Candida albicans orf19.8584 (ribose-phosphate diphosphokinase) [Q5A4X7]

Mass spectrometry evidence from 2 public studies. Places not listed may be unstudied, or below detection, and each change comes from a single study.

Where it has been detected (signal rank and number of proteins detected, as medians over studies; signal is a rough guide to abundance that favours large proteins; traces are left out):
cultured cells; no. 840 of 3300 (1 study)
bone marrow-derived macrophages (Mus musculus with Candida albicans); no. 3000 of 9300 (1 study)

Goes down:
Candida albicans SC5314 cells | Lee medium vs YNB minimal medium | 1.9× (n=4)